== Tc00.1047053506195.160, DUF1935 domain-containing protein in Trypanosoma cruzi ==

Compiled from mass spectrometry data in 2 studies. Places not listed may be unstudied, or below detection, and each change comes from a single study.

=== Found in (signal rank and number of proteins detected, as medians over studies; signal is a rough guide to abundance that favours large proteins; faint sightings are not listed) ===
- epimastigotes: no. 1300 of 7500 (1 study)
- cultured cells: no. 1400 of 3200 (1 study)
- trypomastigotes: no. 1900 of 3400 (1 study)

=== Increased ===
- metacyclic trypomastigotes vs epimastigotes [Trypanosoma cruzi Sylvio X10 metacyclic trypomastigotes purified from culture vs Trypanosoma cruzi Sylvio X10 epimastigotes from axenic culture]: 2.8x (n=4)